5573623, 1,4-alpha-glucan branching enzyme, Aedes aegypti [Q16SE5]

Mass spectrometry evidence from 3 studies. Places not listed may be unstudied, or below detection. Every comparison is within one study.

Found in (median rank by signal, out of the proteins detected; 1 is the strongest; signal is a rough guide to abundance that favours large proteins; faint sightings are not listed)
testis (Aedes aegypti with Wolbachia pipientis) — rank 53 of 2400 (1 study)
embryo (Aedes aegypti with Wolbachia pipientis) — rank 140 of 1000 (1 study)
midgut — rank 950 of 2900 (1 study)
larva — rank 530 of 860 (1 study)